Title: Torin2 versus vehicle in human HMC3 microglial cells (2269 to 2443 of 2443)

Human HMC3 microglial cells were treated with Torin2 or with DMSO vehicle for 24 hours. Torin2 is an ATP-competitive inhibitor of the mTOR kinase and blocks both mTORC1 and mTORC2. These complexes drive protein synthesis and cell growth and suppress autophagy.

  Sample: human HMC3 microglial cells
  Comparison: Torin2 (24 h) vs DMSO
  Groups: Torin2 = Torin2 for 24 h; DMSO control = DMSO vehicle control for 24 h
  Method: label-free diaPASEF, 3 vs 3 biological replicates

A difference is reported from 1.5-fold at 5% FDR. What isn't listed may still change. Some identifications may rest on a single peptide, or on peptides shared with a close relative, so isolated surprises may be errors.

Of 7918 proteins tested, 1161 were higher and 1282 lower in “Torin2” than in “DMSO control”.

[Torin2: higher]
SPNS1 (Protein spinster homolog 1): 1.5×; SAFB2 (Scaffold attachment factor B2): 1.5×; C2CD2L (Phospholipid transfer protein C2CD2L): 1.5×; RNF8 (E3 ubiquitin-protein ligase RNF8): 1.5×; SLC35A4 (SLC35A4 upstream open reading frame protein): 1.5×; FMNL2 (Formin-like protein 2): 1.5×; CLDND1 (Claudin domain-containing protein 1): 1.5×; AGPAT3 (1-acyl-sn-glycerol-3-phosphate acyltransferase gamma): 1.5×; PCGF6 (Polycomb group RING finger protein 6): 1.5×.
LIG4 (DNA ligase 4): 1.5×; ETFA (Electron transfer flavoprotein subunit alpha, mitochondrial): 1.5×; C6orf120 (UPF0669 protein C6orf120): 1.5×; JTB (Protein JTB): 1.5×; TAP1 (Antigen peptide transporter 1): 1.5×; COG2 (Conserved oligomeric Golgi complex subunit 2): 1.5×; SLC6A6 (Sodium- and chloride-dependent taurine transporter): 1.5×; ATP5PO (ATP synthase peripheral stalk subunit OSCP, mitochondrial): 1.5×; ATP5MG (ATP synthase F(0) complex subunit g, mitochondrial): 1.5×.
SDR39U1 (Epimerase family protein SDR39U1): 1.5×; GATB (Glutamyl-tRNA(Gln) amidotransferase subunit B, mitochondrial): 1.5×; EMC4 (ER membrane protein complex subunit 4): 1.5×; PCNT (Pericentrin): 1.5×; MRPL19 (Large ribosomal subunit protein bL19m): 1.5×; TMBIM1 (Protein lifeguard 3): 1.5×; HSDL2 (Hydroxysteroid dehydrogenase-like protein 2): 1.5×; SLC1A4 (Neutral amino acid transporter A): 1.5×.

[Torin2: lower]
ACY1 (Aminoacylase-1): 1.6×; NOSIP (Nitric oxide synthase-interacting protein): 1.6×; GSTP1 (Glutathione S-transferase P): 1.6×; TRPT1 (tRNA 2'-phosphotransferase 1): 1.6×; PSMD6 (26S proteasome non-ATPase regulatory subunit 6): 1.6×; BNIP3L (BCL2/adenovirus E1B 19 kDa protein-interacting protein 3-like): 1.6×; RHOF (Rho-related GTP-binding protein RhoF): 1.6×; FERMT2 (Fermitin family homolog 2): 1.6×; NECAP1 (Adaptin ear-binding coat-associated protein 1): 1.6×; MED12 (Mediator of RNA polymerase II transcription subunit 12): 1.6×; RPS5 (Small ribosomal subunit protein uS7): 1.6×; TPMT (Thiopurine S-methyltransferase): 1.6×; SLAIN2 (SLAIN motif-containing protein 2): 1.5×; PIP4K2B (Phosphatidylinositol 5-phosphate 4-kinase type-2 beta): 1.5×.
TSPAN6 (Tetraspanin-6): 1.5×; SMARCC1 (SWI/SNF complex subunit SMARCC1): 1.5×; ENO2 (Gamma-enolase): 1.5×; SCAND1 (SCAN domain-containing protein 1): 1.5×; TRIR (Telomerase RNA component interacting RNase): 1.5×; NAA50 (N-alpha-acetyltransferase 50): 1.5×; UBA3 (NEDD8-activating enzyme E1 catalytic subunit): 1.5×; PRR11 (Proline-rich protein 11): 1.5×; LTN1 (E3 ubiquitin-protein ligase listerin): 1.5×; TULP3 (Tubby-related protein 3): 1.5×; TFDP1 (Transcription factor Dp-1): 1.5×; EHD3 (EH domain-containing protein 3): 1.5×; TRMT112 (Multifunctional methyltransferase subunit TRM112-like protein): 1.5×; BTAF1 (TATA-binding protein-associated factor 172): 1.5×.
COL4A3 (Collagen alpha-3(IV) chain): 1.5×; GPATCH4 (G patch domain-containing protein 4): 1.5×; IPO11 (Importin-11): 1.5×; BLOC1S3 (Biogenesis of lysosome-related organelles complex 1 subunit 3): 1.5×; MYH9 (Myosin-9): 1.5×; MAPRE1 (Microtubule-associated protein RP/EB family member 1): 1.5×; THUMPD1 (THUMP domain-containing protein 1): 1.5×; GNPNAT1 (Glucosamine 6-phosphate N-acetyltransferase): 1.5×; CAPN1 (Calpain-1 catalytic subunit): 1.5×; FLNA (Filamin-A): 1.5×; SPTY2D1 (Protein SPT2 homolog): 1.5×; RPS6 (Small ribosomal subunit protein eS6): 1.5×; MAP4K4 (Mitogen-activated protein kinase kinase kinase kinase 4): 1.5×; TMA7 (Translation machinery-associated protein 7): 1.5×.
TK1 (Thymidine kinase, cytosolic): 1.5×; EPB41L5 (Band 4.1-like protein 5): 1.5×; ARNT (Aryl hydrocarbon receptor nuclear translocator): 1.5×; DNAAF5 (Dynein axonemal assembly factor 5): 1.5×; BROX (BRO1 domain-containing protein BROX): 1.5×; PSMC3 (26S proteasome regulatory subunit 6A): 1.5×; TARS1 (Threonine--tRNA ligase 1, cytoplasmic): 1.5×; GEMIN7 (Gem-associated protein 7): 1.5×; WRNIP1 (ATPase WRNIP1): 1.5×; ATXN2 (Ataxin-2): 1.5×; ACTR1B/ACTR1A (Beta-centractin): 1.5×; BICRA (BRD4-interacting chromatin-remodeling complex-associated protein): 1.5×; EPM2AIP1 (EPM2A-interacting protein 1): 1.5×; GAPDH (Glyceraldehyde-3-phosphate dehydrogenase): 1.5×.
SNX8 (Sorting nexin-8): 1.5×; LASP1 (LIM and SH3 domain protein 1): 1.5×; PNMA2 (Paraneoplastic antigen Ma2): 1.5×; GM2A (Ganglioside GM2 activator): 1.5×; MOCS2 (Molybdopterin synthase catalytic subunit): 1.5×; RPS8 (Small ribosomal subunit protein eS8): 1.5×; MTCL2 (Microtubule cross-linking factor 2): 1.5×; SNX1 (Sorting nexin-1): 1.5×; CCDC43 (Coiled-coil domain-containing protein 43): 1.5×; TAF9B (Transcription initiation factor TFIID subunit 9B): 1.5×; AXL (Tyrosine-protein kinase receptor UFO): 1.5×; FBXO38 (F-box only protein 38): 1.5×; SSNA1 (Microtubule nucleation factor SSNA1): 1.5×; APRT (Adenine phosphoribosyltransferase): 1.5×.
KIF2A (Kinesin-like protein KIF2A): 1.5×; DNMT3A (DNA (cytosine-5)-methyltransferase 3A): 1.5×; PIP5K1A (Phosphatidylinositol 4-phosphate 5-kinase type-1 alpha): 1.5×; COPS7B (COP9 signalosome complex subunit 7b): 1.5×; HSF1 (Heat shock factor protein 1): 1.5×; TIMM17A (Mitochondrial import inner membrane translocase subunit Tim17-A): 1.5×; MIEF2 (Mitochondrial dynamics protein MID49): 1.5×; SELENON (Selenoprotein N): 1.5×; LDHA (L-lactate dehydrogenase A chain): 1.5×; MARCHF7 (E3 ubiquitin-protein ligase MARCHF7): 1.5×; PSMD4 (26S proteasome non-ATPase regulatory subunit 4): 1.5×; KLC3/KLC4 (Kinesin light chain 3): 1.5×; YWHAZ (14-3-3 protein zeta/delta): 1.5×; PPP2R2A (Serine/threonine-protein phosphatase 2A 55 kDa regulatory subunit B alpha isoform): 1.5×.
NCKAP5L (Nck-associated protein 5-like): 1.5×; PSMD2 (26S proteasome non-ATPase regulatory subunit 2): 1.5×; EAF1 (ELL-associated factor 1): 1.5×; YWHAG (14-3-3 protein gamma): 1.5×; DCUN1D5 (DCN1-like protein 5): 1.5×; C18orf21 (UPF0711 protein C18orf21): 1.5×; PIH1D1 (PIH1 domain-containing protein 1): 1.5×; ACTBL2 (Beta-actin-like protein 2): 1.5×; THAP11 (THAP domain-containing protein 11): 1.5×; NUBP2 (Cytosolic Fe-S cluster assembly factor NUBP2): 1.5×; GCLM (Glutamate--cysteine ligase regulatory subunit): 1.5×; IPO7 (Importin-7): 1.5×; NELFB (Negative elongation factor B): 1.5×; PLEKHA2 (Pleckstrin homology domain-containing family A member 2): 1.5×.
BCAM (Basal cell adhesion molecule): 1.5×; FAM168B (Myelin-associated neurite-outgrowth inhibitor): 1.5×; HTATSF1 (17S U2 SnRNP complex component HTATSF1): 1.5×; SETD4 (SET domain-containing protein 4): 1.5×; GMPS (GMP synthase [glutamine-hydrolyzing]): 1.5×; RPL23A (Large ribosomal subunit protein uL23): 1.5×; CENPE (Centromere-associated protein E): 1.5×; CHD6/CHD8/CHD7 (Chromodomain-helicase-DNA-binding protein 6): 1.5×; LLGL1 (Lethal(2) giant larvae protein homolog 1): 1.5×; ABRAXAS2 (BRISC complex subunit Abraxas 2): 1.5×; CEP78 (Centrosomal protein of 78 kDa): 1.5×; RIPK1 (Receptor-interacting serine/threonine-protein kinase 1): 1.5×; RNGTT (mRNA-capping enzyme): 1.5×; SRPK1 (SRSF protein kinase 1): 1.5×.
ZPR1 (Zinc finger protein ZPR1): 1.5×; NELFE (Negative elongation factor E): 1.5×; SLC4A1AP (Kanadaptin): 1.5×; RPS10 (Small ribosomal subunit protein eS10): 1.5×; UCHL3 (Ubiquitin carboxyl-terminal hydrolase isozyme L3): 1.5×; ACTA1 (Actin, alpha skeletal muscle): 1.5×; NHERF1 (Na(+)/H(+) exchange regulatory cofactor NHE-RF1): 1.5×; ZNF444 (Zinc finger protein 444): 1.5×; UBE2G1 (Ubiquitin-conjugating enzyme E2 G1): 1.5×; NUDT21 (Cleavage and polyadenylation specificity factor subunit 5): 1.5×; MAP7D1 (MAP7 domain-containing protein 1): 1.5×; ARHGAP23 (Rho GTPase-activating protein 23): 1.5×; ERBIN (Erbin): 1.5×; YTHDF2 (YTH domain-containing family protein 2): 1.5×.
B4GAT1 (Beta-1,4-glucuronyltransferase 1): 1.5×; CDCA7L/CDCA7 (Cell division cycle-associated 7-like protein): 1.5×; PAAT (ATPase PAAT): 1.5×; KDM6A (Lysine-specific demethylase 6A): 1.5×; CDC20 (Cell division cycle protein 20 homolog): 1.5×; SLC39A3 (Zinc transporter ZIP3): 1.5×; NOP53 (Ribosome biogenesis protein NOP53): 1.5×; PFKP (ATP-dependent 6-phosphofructokinase, platelet type): 1.5×; ADRM1 (Proteasomal ubiquitin receptor ADRM1): 1.5×; CLIP1 (CAP-Gly domain-containing linker protein 1): 1.5×; PSMB3 (Proteasome subunit beta type-3): 1.5×; RPS23 (Small ribosomal subunit protein uS12): 1.5×; DPP7 (Dipeptidyl peptidase 2): 1.5×; GEMIN4 (Gem-associated protein 4): 1.5×.
DGCR8 (Microprocessor complex subunit DGCR8): 1.5×; UBFD1 (Ubiquitin domain-containing protein UBFD1): 1.5×; VPS13B (Intermembrane lipid transfer protein VPS13B): 1.5×; TRIM33 (E3 ubiquitin-protein ligase TRIM33): 1.5×; PGAM1 (Phosphoglycerate mutase 1): 1.5×; CDC34/UBE2R2 (Ubiquitin-conjugating enzyme E2 R1): 1.5×; DDX46 (Probable ATP-dependent RNA helicase DDX46): 1.5×; NAV1 (Neuron navigator 1): 1.5×; VPS51 (Vacuolar protein sorting-associated protein 51 homolog): 1.5×.